Slc10a7 – Sodium/bile acid cotransporter 7, Mus musculus

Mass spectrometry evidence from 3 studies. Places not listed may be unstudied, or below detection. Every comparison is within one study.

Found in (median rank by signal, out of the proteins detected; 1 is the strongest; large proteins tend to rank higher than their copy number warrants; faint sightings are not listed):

γδT17 cells [rank 3000 of 6100 (1 study)]
embryonic fibroblasts [rank 4700 of 8800 (1 study)]

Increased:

mouse brain endothelial bEnd.3 cells; 5 uM corticosterone (24 h) vs medium control: 2.7-fold (n=5)